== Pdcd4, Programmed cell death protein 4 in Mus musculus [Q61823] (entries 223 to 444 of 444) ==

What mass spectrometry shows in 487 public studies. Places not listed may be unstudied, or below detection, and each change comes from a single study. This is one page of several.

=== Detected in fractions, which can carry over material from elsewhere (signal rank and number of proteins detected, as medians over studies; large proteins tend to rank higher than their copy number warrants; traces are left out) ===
  bone marrow, cytoplasm | rank 780 of 7300 (1 study)
  macrophages, ribosomes | rank 370 of 1400 (1 study)
  intestinal organoids, mitochondria | rank 730 of 2700 (1 study)
  iKras PDAC cells, RNA-bound proteins (OOPS interface) | rank 740 of 2600 (1 study)
  retina, membranes | rank 1100 of 4200 (1 study)
  brain microvessels, microvascular fragments | rank 1800 of 9100 (1 study)
  liver, cytoplasm | rank 1600 of 6600 (1 study)
  embryonic stem cells, chromatin | rank 2100 of 7900 (1 study)
  liver, nuclear extract | rank 1900 of 6500 (1 study)
  bone marrow, membranes | rank 2300 of 8500 (1 study)

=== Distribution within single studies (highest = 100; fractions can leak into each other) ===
  liver 100, kidney 53, brain 33
  spleen 100, thymus 90, lung 3
  microglia 100, BV-2 cells 57, cultured microglia 18
  liver 100, kidney 69, brain 43
  stomach 100, large intestine 94, small intestine 57, bone marrow 56, down to kidney 22
  paw skin 100, dorsal root ganglion 41, sciatic nerve 30, dorsal spinal cord 16
  fractions of neural stem cells: cytosol 100, whole 55, nucleus 10
  fractions of 4T1 cells: large extracellular vesicles 100, 2800 g pellet 85, small extracellular vesicles 53, blebbisomes 11

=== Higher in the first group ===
  secreted proteins in concentrated culture supernatant of mouse 9091 pancreatic cancer cells; trametinib plus nintedanib (3 days) vs untreated: quantified only in 9091 day 3 (n=3)
  secreted proteins in concentrated culture supernatant of mouse 9091 pancreatic cancer cells; trametinib plus nintedanib (7 days) vs untreated: quantified only in 9091 day 7 (n=3)
  primary B cells from mouse lymph nodes, activated in culture; rapamycin vs no rapamycin, both with anti-IgM + anti-CD40 + IL-4: 11× (n=3)
  mouse Ba/F3 pro-B cells expressing JAK2 V617F; Ybx1 shRNA knockdown vs non-targeting shRNA: 2.8× (n=4)
  mouse Ba/F3 cells expressing FLT3-ITD with the insertion in the juxtamembrane domain; quizartinib (1.5 h) vs untreated: 1.7× (n=4)
  mouse Ba/F3 cells expressing FLT3-ITD with the insertion in the juxtamembrane domain; quizartinib (24 h) vs untreated: 4.4× (n=4)
  mouse Ba/F3 cells expressing FLT3-ITD with the insertion in the tyrosine kinase domain; quizartinib (24 h) vs untreated: 4× (n=4)
  subcellular fractions of mouse Ba/F3 cells expressing FLT3-ITD in the juxtamembrane domain; midostaurin (100 nM, 24 h) vs untreated: 3.1× (n=4)
  blastocysts from C57BL/6J female x PWK/PhJ male mice, cultured in vitro from 8-cell embryos vs full-grown oocytes of C57BL/6J female mice; blastocyst vs full-grown oocyte: 13× (n=2)
  single pre-implantation mouse embryos; mTOR inhibitor (2 days) vs normal E4.5: 3.8× (n=5)
  single pre-implantation mouse embryos; mTOR inhibitor (5 days) vs normal E4.5: 3.2× (n=4)
  single pre-implantation mouse embryos; CPT1 inhibitor vs none, both under mTOR inhibitor for 5 days: 1.7× (n=4)
  bone marrow-derived macrophages differentiated in vitro with M-CSF from C57BL/6J mice; LPS plus dexamethasone vs LPS alone (24 h): 23× (n=4)
  sorted CD45-intermediate B220-intermediate IgM-negative pro- and pre-B cell precursors from bone marrow of mice; leukemia with heterozygous mutant IL7R vs control pro/pre-B cells: 2.4× (n=3)
  CD8 T cells sorted from lymph nodes of P14 TCR-transgenic mice after in vitro peptide stimulation; PD184352 (2 uM) vs no inhibitor, both GP33-stimulated for 24 h: 1.6× (n=3)
  cerebellum of 10-day-old mice; Pex2 knockout vs control: 1.6× (n=5)
  EpCAM+ colonic epithelial cells sorted from distal colon of C57BL/6 mice; C. rodentium-attached vs non-attached cells, CRM12 infection at 6 dpi: 1.4× (n=3)
  mouse embryonic fibroblasts and early iPSC colonies during reprogramming with Yamanaka factors; day 3 vs day 0 of reprogramming, wild-type: 1.8× (n=3)
  mouse embryonic fibroblasts and early iPSC colonies during reprogramming with Yamanaka factors; day 3 vs day 0 of reprogramming, CYLD-deficient: quantified only in KO day 3 (n=3)
  mouse E14Tg2a embryonic stem cells; PD0325901 only (CHIR99021 withdrawn) for 3 days vs 2iL: 2× (n=3)
  mouse E14 embryonic stem cells; mTOR inhibitor (24 h) vs untreated: 2.8× (n=3)
  mouse E14 embryonic stem cells; mTOR inhibitor (48 h) vs untreated: 3.7× (n=3)
  mouse EPP2 pancreatic cancer cells with doxycycline-induced Cas9; 50 nM rapamycin (40 h) vs DMSO in Ctu1 knockout cells: 2.1× (n=5)
  mouse EPP2 pancreatic cancer cells with doxycycline-induced Cas9; 50 nM rapamycin (40 h) vs DMSO in Elp3 knockout cells: 2.3× (n=5)
  mouse embryonic stem cell-derived gastruloids; 120 h vs 0 h: 1.8× (n=3)
  mouse H2.35 liver epithelial cells; remdesivir plus ivermectin vs 6 µM ivermectin alone, both infected: 7.1× (n=3)
  immortalized bone-marrow-derived macrophages from mice; extracellular lipid IVa vs extracellular Kdo2-lipid A (1 ng/mL, 24 h): quantified only in Extracellular IVa (n=3)
  mini-gut organoids grown from mouse Lgr5+ intestinal stem cells in Matrigel; differentiated enterocyte-like state (Wnt inhibition with IWP-2) vs crypt-like state (Wnt stimulation with CHIR99021): 4× (n=3)
  mini-gut organoids grown in Matrigel from mouse Lgr5+ intestinal stem cells; differentiated (Wnt inhibition, IWP-2) vs crypt-like (Wnt stimulation, CHIR99021): 4× (n=3)
  cultured mouse keratinocytes co-cultured with dermal fibroblasts; Foxn1 overexpression vs GFP control, both in normoxia: 2.4×
  left ventricle of adult mice; high-fat diet, L-NAME and chronic hypoxia vs standard chow diet: 2.1× (n=5)
  mitochondria isolated from liver of adult C3H/HeJ mice; DEN-induced tumor vs saline-treated liver: 3.3× (n=8)
  liver of BALB/c nude mice; SEKI melanoma xenograft cachexia vs tumour-free controls, females: 1.3× (n=2)
  liver of male C57BL/6 mice; NPLC0393 vs no NPLC0393, both with CCl4: 2.4× (n=3)
  quiescent primary lung fibroblasts from mice, grown to confluence in culture; 32 °C vs 37 °C, both in 350 mOsm/l medium: 1.4× (n=2)
  allograft tumors of mouse melanoma cells grown in C57BL/6 mice; Ndufs4 knockout vs non-targeting control: 1.4× (n=4)
  mouse MH22a hepatoma cells; tirapazamine-resistant subline (kept in 5 µM tirapazamine) vs parental line: 1.5× (n=3)
  oocyte-like cells (mini-oocytes) induced in culture from mouse embryonic stem cells vs fully grown oocytes collected from ovaries of mice; 4F mini-oocytes (day 21) vs in vivo fully grown oocytes: 3.8× (n=3)
  oocyte-like cells (mini-oocytes) induced in culture from mouse embryonic stem cells vs fully grown oocytes collected from ovaries of mice; 8F mini-oocytes (day 21) vs in vivo fully grown oocytes: 3× (n=3)
  NIH3T3 mouse fibroblast stable clones expressing human Erk1; day 3 vs day 1 after plating, wild-type Erk1: 15× (n=3)
  NIH3T3 mouse fibroblast stable clones expressing human Erk1; day 3 vs day 1 after plating, Erk1 R84S: 18× (n=3)
  NIH3T3 mouse fibroblast stable clones expressing human Erk1; day 3 vs day 1 after plating, Erk1 R84H: 11× (n=3)
  prostate tissue of mice; hormone pellet (8 weeks) vs untreated: 1.9× (n=7)
  RAW264.7-Dox-Cas9 mouse macrophage cells with Cas9 induced by doxycycline; Psmb7 knockout vs ROSA control knockout, untreated: 2.9× (n=3)
  RAW264.7-Dox-Cas9 mouse macrophage cells with Cas9 induced by doxycycline; Psmb7 knockout vs ROSA control knockout, both stimulated with LPS: 9.1× (n=3)
  back skin of adult mice; zileuton vs vehicle gel, both with imiquimod: 1.5× (n=6)
  back skin of adult mice; cligosiban vs vehicle gel, both with imiquimod: 1.8× (n=6)
  back skin of adult mice; anti-IL-17RA antibody vs vehicle gel, both with imiquimod: 1.8× (n=6)

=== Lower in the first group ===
  mouse 661W photoreceptor-derived cells; 10 uM H2O2 for 0.5 h vs untreated: 1.9× (n=3)
  mouse 661W photoreceptor-derived cells; 50 uM H2O2 for 6 h vs untreated: 4.1× (n=3)
  mouse 661W photoreceptor-derived cells; 50 uM H2O2 for 12 h vs untreated: 4.5× (n=3)
  splenic B cells from Cd23-cre mice activated for 24 h on CD40L-expressing feeder cells with IL-4; Eif4a1 knockout vs wild type: 2.4× (n=3)
  primary B cells from mouse lymph nodes, activated in culture; LPS + IL-4 stimulation vs naive: 4.4× (n=3)
  primary B cells from mouse lymph nodes; activated vs naive: 6.5× (n=3)
  CD19+ B cells sorted from lymph nodes of adult C57BL/6 mice; LPS and IL-4 (24 h) vs naive: 4.4× (n=3)
  splenic CD23+ B cells from mice, purified and stimulated in vitro; TLR9 ligand added vs none, in wild-type B cells stimulated with anti-IgM and anti-CD40: 2× (n=4)
  splenic CD23+ B cells from mice, purified and stimulated in vitro; TLR9 ligand added vs none, in Rock1 knockout B cells stimulated with anti-IgM and anti-CD40: 1.9× (n=4)
  B cells purified from lymph nodes of adult C57BL/6 mice; anti-CD40 + IL-4 (40 h) vs naive: 3.9× (n=3)
  B cells purified from lymph nodes of adult C57BL/6 mice; anti-IgM (40 h) vs naive: 1.8× (n=3)
  B cells purified from lymph nodes of adult C57BL/6 mice; anti-IgM + anti-CD40 (40 h) vs naive: 3.6× (n=3)
  B cells purified from lymph nodes of adult C57BL/6 mice; anti-IgM + anti-CD40 + IL-4 (40 h) vs naive: 4.9× (n=3)
  B cells purified from lymph nodes of adult C57BL/6 mice; anti-IgM + IL-4 (40 h) vs naive: 3.6× (n=3)
  FACS-sorted blood progenitor cells from mice; GATA-2 -77 enhancer mutant vs wild type: 1.5× (n=3)
  cytoplasmic fraction of bone marrow cells from INR leukemic mice co-cultured with bone marrow endothelial cells; Compound 27 Elovl1 inhibitor (5 days) vs vehicle: 3.1× (n=3)
  membrane fraction of bone marrow cells from INR leukemic mice co-cultured with bone marrow endothelial cells; Compound 27 Elovl1 inhibitor (7 days) vs vehicle: 2.5× (n=3)
  bone marrow-derived macrophages differentiated in vitro with M-CSF from C57BL/6J mice; LPS (10 ng/ml, 24 h) vs untreated: 6.9× (n=4)
  Ly6C-high CD11b-low monocytes (homeostatic osteoclast precursors) sorted from bone marrow of mice; chronic inflammation vs control, in CD11b-low precursors: 1.6× (n=4)
  naive CD4 T cells sorted from lymph nodes of mice; 24 h anti-CD3/CD28 activation vs resting, wild type: 83× (n=3)
  primary CD4+ T cells from mice transduced with a Foxk1 vector vs primary CD4+ T cells from mice transduced with an empty vector; FOXK1 overexpression vs empty vector, non-stimulated: 1.6× (n=4)
  primary CD4+ T cells from mice transduced with a Foxk1 vector vs primary CD4+ T cells from mice transduced with an empty vector; FOXK1 overexpression vs empty vector, both activated with CD3/CD28 for 24 h: 1.5× (n=4)
  primary CD4+ T cells from mice transduced with an empty vector; CD3/CD28 activation for 24 h vs non-stimulated, empty vector: 6.4× (n=4)
  primary CD4+ T cells from mice transduced with an empty vector; CD3/CD28 activation for 48 h vs non-stimulated, empty vector: 9.2× (n=4)
  activated OT-1 CD8 T cells expanded in culture from mouse lymph nodes, fixed and sorted by cell cycle phase; late G1 (high phospho-Rb) vs G0/early G1 (low phospho-Rb): 1.9× (n=3)
  CD8+ T cells from wild-type mice; CD3/CD28 stimulation for 48 h vs not stimulated, Foxk1 knockout: 11× (n=4)
  isolated colonic epithelial cells of mice; epithelial Dhps deletion vs floxed control, both infected with Citrobacter rodentium: 4.9× (n=3)
  EpCAM+ colonic epithelial cells sorted from distal colon of C57BL/6 mice; wild-type C. rodentium-attached cells (6 dpi) vs uninfected: 1.9× (n=3)
  EpCAM+ colonic epithelial cells sorted from distal colon of C57BL/6 mice; CRM12 C. rodentium-attached cells (6 dpi) vs uninfected: 1.9× (n=3)
  in vitro activated cytotoxic T lymphocytes from mouse, maintained in IL-2; 4.5 h anti-CD3 restimulation vs IL-2 only, wild type: 2.6× (n=4)
  in vitro activated cytotoxic T lymphocytes from mouse, maintained in IL-2; 4.5 h anti-CD3 restimulation vs IL-2 only, Usp30 knockout: 2.4× (n=4)
  in vitro activated cytotoxic T lymphocytes from mouse, maintained in IL-2; cycloheximide vs none, during 4.5 h anti-CD3 restimulation, Usp30 knockout: 1.6× (n=4)
  cytotoxic CD8+ T cells (CTL) generated in culture from P14 TCR-transgenic mouse lymphocytes; TCR restimulation (4 h) vs unstimulated: 20× (n=3)
  distal colon of mice; treated vs untreated: 2.3× (n=8)
  mouse embryonic fibroblasts with wild-type eIF2α (S/S); 200 nM halofuginone (5 h) vs untreated, in eIF2α S/S cells: 2.5× (n=2)
  mouse embryonic stem cells (E14TG2a) differentiated towards epiblast-like cells; 48 h of epiblast-like cell induction vs untreated: 2.8× (n=4)
  mouse embryonic stem cells (E14TG2a) differentiated towards epiblast-like cells; 72 h of epiblast-like cell induction vs untreated: 1.5× (n=4)
  mouse E14Tg2a embryonic stem cells; serum/LIF steady state vs 2iL ground state: 1.9× (n=3)
  mouse E14Tg2a embryonic stem cells; 2iL to serum/LIF for 1 day vs 2iL: 2.7× (n=3)
  46C mouse embryonic stem cells; 2i + LIF medium vs serum + LIF medium: 1.7× (n=2)
  mouse embryonic stem cell-derived gastruloids; 48 h vs 0 h: 1.9× (n=3)
  mouse embryonic stem cell-derived gastruloids; 72 h vs 0 h: 2.3× (n=3)
  primary hepatocytes isolated from mouse liver, cultured; Lrrc58 siRNA A vs scramble siRNA: 1.6× (n=5)
  hippocampus of adult male C57BL/6N mice; pilocarpine-induced status epilepticus vs mock treatment, both 4 h after, diazepam given to both: 1.3× (n=4)
  hippocampus of adult male C57BL/6N mice; pilocarpine-induced status epilepticus vs mock treatment, both 24 h after, diazepam given to both: 1.4× (n=4)
  neutrophils differentiated from mouse Hoxb8 cells for 4 days vs mouse Hoxb8 cell-derived progenitors, before differentiation; day 4 neutrophils vs day 0 progenitors, control cells: 11× (n=3)
  RNA-crosslinked protein interface fraction (OOPS) of mouse iKras pancreatic ductal adenocarcinoma cells; Kras G12D induction (doxycycline 24 h) vs uninduced: 2× (n=6)
  mouse iKras pancreatic ductal adenocarcinoma cells; Kras G12D induction (doxycycline 24 h) vs uninduced: 2.6× (n=2)
  immortalized adult-derived mouse microglial (IMG) cells; LPS (24 h) vs untreated, in wild type cells: 7.9× (n=3)
  immortalized adult-derived mouse microglial (IMG) cells; LPS (24 h) vs untreated, in Kdm5b knockout cells: 6.5× (n=3)
  immortalized bone-marrow-derived macrophages from mice; extracellular Kdo2-lipid A (1 ng/mL, 24 h) vs untreated: quantified only in Untreated (n=3)
  immortalized bone-marrow-derived macrophages from mice; transfected Kdo2-lipid A (1 ng/mL, 24 h) vs untreated: 2.9× (n=3)
  immortalized bone-marrow-derived macrophages from mice; Pam3CSK4 priming then transfected lipid IVa vs untreated: 22× (n=3)
  inguinal white adipose tissue of adult male C57BL/6J mice; high-fat diet-induced obesity vs chow-fed control: 2× (n=5)
  intestinal epithelial cells isolated from the colon of mice; wild-type Citrobacter rodentium infection vs uninfected: 1.4× (n=2)
  kidney of C57BL/6J mice; 4 weeks vs 1 week of age: 2× (n=10)
  kidney of adult male C57BL/6 mice; sepsis-associated acute kidney injury vs sepsis without kidney injury, both 24 h after LPS: 1.6× (n=6)
  kidney of male mice; ischemia-reperfusion injury vs sham, both on control diet: 2.1× (n=3)
  kidney of male mice; ischemia-reperfusion injury vs sham, both on methionine-deprived diet: 1.5× (n=3)
  whole lenses of postnatal day 30 C57BL/6J mice vs whole lenses of postnatal day 1 C57BL/6J mice; postnatal day 30 vs postnatal day 1, wild type: 1.4× (n=3)
  Lin-negative leukemia stem cells sorted from spleens of leukemic mice; Slc6a6 (TauT) knockout vs wild type: 1.8× (n=5)
  liver of mice; CDAHFD vs regular chow: 2× (n=6)
  livers of adult female mice after 24 h fasting; hepatocyte Tsc1 knockout with RagA GTP vs wild type: 2× (n=4)
  liver of mice; liver-specific Lonp1 knockout vs wild type: 3.2× (n=3)
  liver of male C57BL/6J mice; cold (5 °C) vs thermoneutral (30 °C), 3 weeks: 2× (n=8)
  liver of mice; partial hepatectomy vs control: 3.3× (n=7)
  cultured primary mouse mast cells; IgE, IL-4 and IL-33 vs untreated: 2× (n=4)
  mouse MBEC4 brain microvascular endothelial cells; low arginine vs normal arginine medium, both with DMSO: 2.7× (n=3)
  naive CD4+ T cells purified from spleens of mice; 24 h activation with anti-CD3/CD28 vs resting, young mice: 14× (n=3)
  neocortex lysate of CD-1 mice; E15.5 vs E14: 1.9× (n=3)
  neocortex lysate of CD-1 mice; P0 vs E17: 1.7× (n=3)
  mouse NIH-3T3 fibroblasts; valinomycin vs vehicle: quantified only in DMSO control (n=3)
  mouse NIH/3T3 fibroblasts; cycloheximide vs control: quantified only in Control (n=4)
  oocytes isolated from mouse ovaries; postnatal day 5 vs day 2: 4.1× (n=6)
  oocytes isolated from mouse ovaries; postnatal day 15 vs day 10: 2.7× (n=6)
  mouse RAW264.7 macrophage cell line; IFN-γ and LPS (24 h) vs untreated: 2.5× (n=3, technical repeats)
  RAW264.7-Dox-Cas9 mouse macrophage cells with Cas9 induced by doxycycline; LPS vs untreated, in ROSA control knockout cells: 3.2× (n=3)
  back skin of adult mice; imiquimod with vehicle gel vs vehicle gel only: 4.6× (n=6)
  flow-sorted splenic CD4+ T cells from Plasmodium chabaudi-infected mice at day 6 of infection; activated (CD11a-positive) vs control (CD11a-negative) CD4+ T cells, in wild-type mice: 2.7× (n=3)
  flow-sorted splenic CD4+ T cells from Plasmodium chabaudi-infected mice at day 6 of infection; activated (CD11a-positive) vs control (CD11a-negative) CD4+ T cells, in P2rx7 knockout mice: 2.9× (n=3)
  FACS-sorted splenic marginal zone B cells from mouse bone marrow chimeras; Pdcd4 knockout vs wild type: quantified only in wild type (n=3)
  murine T cells; hypoxia vs normoxia, wild type: 1.8× (n=4)
  testis of 11-month-old male mice; human aromatase overexpression (AROM+) vs wild type: 1.7× (n=3)
  testis of six-week-old male C57 mice; NHWD870 (4 mg/kg, 3 weeks) vs untreated: 1.3× (n=3)
  visceral white adipose tissue of adult male C57BL/6 mice; high-fat diet in low responders vs control diet: 1.9× (n=6)
  in vitro-expanded IL-17-producing γδ T cells from mouse lymph nodes; IL-1β and IL-23 (psoriatic) vs IL-7 alone (homeostatic): 2.3× (n=12)

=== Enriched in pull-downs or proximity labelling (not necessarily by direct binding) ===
  streptavidin pull-downs of biotinylated proteins from cortex of adult mice with astrocyte-specific AAV expression; astrocyte TurboID pull-down vs tdTomato control pull-down, both PBS-injected: quantified only in TurboID PBS (n=3)
  streptavidin pull-downs of biotinylated proteins from cortex of adult mice with astrocyte-specific AAV expression; astrocyte TurboID pull-down vs tdTomato control pull-down, both LPS-injected: quantified only in TurboID LPS (n=3)
  Strep-Tactin pull-downs from short-term expanded primary CD4+ T cells of mice; CD5-OST pull-down vs wild-type control pull-down, not stimulated: 5.4× (n=3)
  Strep-Tactin pull-downs from short-term expanded primary CD4+ T cells of mice; CD5-OST pull-down vs wild-type control pull-down, anti-CD3 and anti-CD4 stimulation for 30 s: 6.6× (n=3)
  Strep-Tactin pull-downs from short-term expanded primary CD4+ T cells of mice; CD5-OST pull-down vs wild-type control pull-down, anti-CD3 and anti-CD4 stimulation for 120 s: 5.1× (n=3)
  Strep-Tactin pull-downs from short-term expanded primary CD4+ T cells of mice; CD5-OST pull-down vs wild-type control pull-down, anti-CD3 and anti-CD4 stimulation for 300 s: 4.7× (n=3)
  Strep-Tactin pull-downs from short-term expanded primary CD4+ T cells of mice; CD5-OST pull-down vs wild-type control pull-down, pervanadate for 300 s: 4.9× (n=3)
  anti-FLAG pull-downs from Eif4a2-knockout mouse embryonic stem cells; FLAG-Eif4a2 isoform 1 pull-down vs empty FLAG vector: quantified only in Eif4a2 iso1 (n=3)

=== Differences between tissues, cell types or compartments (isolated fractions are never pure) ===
  Mus musculus; isolated brain endothelial cells vs full brain tissue: 6.8× higher (n=4)
  Mus musculus; distal vs proximal colon epithelium: 1.6× higher (n=4)
  Mus musculus; dorsal spinal cord vs dorsal root ganglia: 2.5× lower (n=6)
  FACS-sorted cells from mouse embryonic stem cell-derived gastruloids; RFP-positive vs reporter-negative cells: 2.3× higher (n=3)
  Mus musculus; kidney vs brain: 1.6× higher (n=2)
  Mus musculus nuclear extract; kidney vs liver, ZT4: 3.5× lower (n=3)
  Mus musculus nuclear extract; kidney vs liver, ZT7: 1.8× lower (n=3)
  Mus musculus nuclear extract; kidney vs liver, ZT10: 3.2× lower (n=3)
  Mus musculus; liver vs brain: 3× higher (n=2)
  Mus musculus; liver vs brain: 2.3× higher (n=2)
  Mus musculus nuclear extract; lung vs liver, ZT7: 3× lower (n=3)
  Mus musculus nuclear extract; lung vs liver, ZT10: 3.7× lower (n=3)
  mouse neural stem cells; nucleus vs whole cell input: 5.8× lower (n=4)
  mouse neural stem cells; nucleus vs cytosol: 11× lower (n=4)
  Mus musculus; preCFU-E vs preMegE, both wild type: 1.6× lower (n=3)
  Mus musculus T-cell blasts; exosomes vs parental cell lysate: 8.3× higher (n=3)

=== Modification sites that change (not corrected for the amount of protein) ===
  S313 phosphorylation (Q61823): isolated pancreatic islets of mice; norepinephrine (30 min) vs untreated: 1.7× lower (n=3)
  S317 phosphorylation (Q61823): isolated pancreatic islets of mice; norepinephrine (30 min) vs untreated: 1.4× lower (n=3)
  S457 phosphorylation (Q61823): 3T3-L1 adipocytes differentiated in culture from fibroblasts; insulin stimulation vs no insulin, both untreated: 6.4× higher (n=4)
  S457 phosphorylation (Q61823): mouse 3T3-L1 adipocytes differentiated in culture; insulin (100 nM, 10 min) vs no insulin, in control cells: 9× higher (n=6)
  S457 phosphorylation (Q61823): mouse 3T3-L1 adipocytes differentiated in culture; insulin (100 nM, 10 min) vs no insulin, in chronic insulin-treated cells: 9× higher (n=4)
  S457 phosphorylation (Q61823): mouse 3T3-L1 adipocytes differentiated in culture; insulin (100 nM, 10 min) vs no insulin, in dexamethasone-treated cells: 6× higher (n=4)
  S457 phosphorylation (Q61823): mouse 3T3-L1 adipocytes differentiated in culture; insulin (100 nM, 10 min) vs no insulin, in TNF-treated cells: 11× higher (n=4); this study has 5 more such comparisons
  S457 phosphorylation (Q61823): mouse Ba/F3 pro-B cells expressing JAK2; ruxolitinib and EPO vs EPO alone, wild-type JAK2: 3.3× lower (n=4)
  S457 phosphorylation (Q61823): ULK1/ULK2 double knockout mouse embryonic fibroblasts; HBSS starvation (1 h) vs fed DMEM, in ULK1-re-expressing cells: 2.1× lower (n=5)
  S457 phosphorylation (Q61823): Erk1-knockout, Erk2-null mouse embryonic stem cells expressing analogue-sensitive Erk2 Q103A and inducible cRAF-ErT2; 1-NM-PP1 vs DMSO pretreatment, both with 4OHT induction: 1.4× lower (n=3)
  S457 phosphorylation (Q61823): mouse NIH3T3 cell clones stably expressing human Erk1; day 3 vs day 1 after plating, wild-type Erk1: 3× higher (n=3)
  S457 phosphorylation (Q61823): mouse NIH3T3 cell clones stably expressing human Erk1; day 3 vs day 1 after plating, Erk1 R84S: 3.9× higher (n=3)
  S457 phosphorylation (Q61823): mouse NMuMG mammary epithelial cells stably expressing the indicated construct; Fgfr2 lacking exon 18 overexpression vs GFP: 1.7× higher (n=4)
  S457 phosphorylation (Q61823): isolated pancreatic islets of mice; norepinephrine (30 min) vs untreated: 1.4× lower (n=3)
  S68 phosphorylation (Q61823): cultured hippocampal neurons from mouse embryos (DIV21); high KCl (56 mM, 5 min) vs low KCl (5.6 mM, 5 min): 2.5× higher (n=4)
  S68 phosphorylation (Q61823): hippocampus of adult male C57BL/6N mice; pilocarpine-induced status epilepticus vs mock treatment, both 4 h after, diazepam given to both: 2.6× lower (n=4)
  S68 phosphorylation (Q61823): hippocampus of adult male C57BL/6N mice; pilocarpine-induced status epilepticus vs mock treatment, both 24 h after, diazepam given to both: 2× lower (n=4)
  S68 phosphorylation (Q61823): mouse NMuMG mammary epithelial cells stably expressing the indicated construct; full-length Fgfr2 overexpression vs GFP: quantified only in Fgfr2-FL (n=4)
  S68 phosphorylation (Q61823): mouse NMuMG mammary epithelial cells stably expressing the indicated construct; Fgfr2 lacking exon 18 vs full-length Fgfr2: quantified only in Fgfr2-FL (n=4)
  S76 phosphorylation (Q61823): 3T3-L1 adipocytes differentiated in culture from fibroblasts; insulin stimulation vs no insulin, both untreated: 12× higher (n=4)
  S76 phosphorylation (Q61823): mouse 3T3-L1 adipocytes differentiated in culture; insulin (100 nM, 10 min) vs no insulin, in control cells: 27× higher (n=6)
  S76 phosphorylation (Q61823): mouse 3T3-L1 adipocytes differentiated in culture; insulin (100 nM, 10 min) vs no insulin, in dexamethasone-treated cells: 11× higher (n=4)
  S76 phosphorylation (Q61823): mouse 3T3-L1 adipocytes differentiated in culture; insulin (100 nM, 10 min) vs no insulin, in TNF-treated cells: 29× higher (n=4)
  S76 phosphorylation (Q61823): mouse 3T3-L1 adipocytes differentiated in culture; insulin (100 nM, 10 min) vs no insulin, in MPQ-treated cells: 24× higher (n=4); this study has 2 more such comparisons
  S76 phosphorylation (Q61823): mouse Ba/F3 pro-B cells expressing JAK2; EPO vs untreated, wild-type JAK2: quantified only in WT EPO (n=4)
  S76 phosphorylation (Q61823): mouse Ba/F3 pro-B cells expressing JAK2; ruxolitinib and EPO vs EPO alone, wild-type JAK2: 6.3× lower (n=4)
  S76 phosphorylation (Q61823): mouse Ba/F3 pro-B cells expressing JAK2 V617F; Ybx1 shRNA knockdown vs non-targeting shRNA: 2.3× higher (n=4)
  S76 phosphorylation (UID44475): mouse IB10 embryonic stem cells; 0.1 Gy X-rays vs unirradiated, 24 h after irradiation: 4.3× higher (n=6)
  S76 phosphorylation (Q61823): hippocampus of adult male C57BL/6N mice; pilocarpine-induced status epilepticus vs mock treatment, both 4 h after, diazepam given to both: 1.5× lower (n=4)
  S76 phosphorylation (Q61823): hippocampus of adult male C57BL/6N mice; pilocarpine-induced status epilepticus vs mock treatment, both 24 h after, diazepam given to both: 1.4× lower (n=4)
  S94 phosphorylation (Q61823): mouse Ba/F3 pro-B cells expressing JAK2 V617F; MEK inhibitor vs DMSO: 1.7× lower (n=4)
  S94 phosphorylation (Q61823): mouse Ba/F3 cells expressing FLT3-ITD with the insertion in the juxtamembrane domain; quizartinib (24 h) vs untreated: 6× higher (n=4)
  S94 phosphorylation (Q61823): ULK1/ULK2 double knockout mouse embryonic fibroblasts; HBSS starvation (1 h) vs fed DMEM, in ULK1-re-expressing cells: 2.3× higher (n=5)
  S94 phosphorylation (Q61823): hippocampus of adult male C57BL/6N mice; pilocarpine-induced status epilepticus vs mock treatment, both 4 h after, diazepam given to both: 2.2× lower (n=4)
  S94 phosphorylation (Q61823): hippocampus of adult male C57BL/6N mice; pilocarpine-induced status epilepticus vs mock treatment, both 24 h after, diazepam given to both: 2.5× lower (n=4)
  S94 phosphorylation (Q61823): liver of adult male fasted mice with inducible hepatocyte-specific Lkb1 deletion or Cre-negative Lkb1 flox littermate controls; hepatocyte Lkb1 knockout vs wild type, fasted: 6× lower (n=4)
  S94 phosphorylation (Q61823): quiescent primary lung fibroblasts from mice, grown to confluence in culture; 32 °C vs 37 °C, both in 350 mOsm/l medium: 1.6× higher (n=2)
  S94 phosphorylation (Q61823): mouse mammary tumour cells with a conditional p38a (Mapk14) allele, SILAC-labelled cultures, phosphopeptide-enriched; p38a deletion (4-hydroxytamoxifen) vs ethanol vehicle: 2.1× higher (n=7)
  S94 phosphorylation (Q61823): mouse NIH3T3 cell clones stably expressing human Erk1; day 3 vs day 1 after plating, wild-type Erk1: 1.9× higher (n=3)
  S94 phosphorylation (Q61823): mouse NIH3T3 cell clones stably expressing human Erk1; day 3 vs day 1 after plating, Erk1 R84H: 3.1× higher (n=3)
  S94 phosphorylation (Q61823): mouse NIH3T3 cell clones stably expressing human Erk1; day 3 vs day 1 after plating, Erk1 R84S: 3.6× higher (n=3)
  T93 phosphorylation (Q61823): mouse 3T3-L1 adipocytes differentiated in culture; chronic insulin vs untreated, both insulin-stimulated: 2.2× lower (n=4)
  T93 phosphorylation (Q61823): hippocampus of adult male C57BL/6N mice; pilocarpine-induced status epilepticus vs mock treatment, both 4 h after, diazepam given to both: 2.5× lower (n=4)
  T93 phosphorylation (Q61823): hippocampus of adult male C57BL/6N mice; pilocarpine-induced status epilepticus vs mock treatment, both 24 h after, diazepam given to both: 2.5× lower (n=4)
  T93 phosphorylation (Q61823): quiescent primary lung fibroblasts from mice, grown to confluence in culture; 32 °C vs 37 °C, both in 350 mOsm/l medium: 1.4× higher (n=2)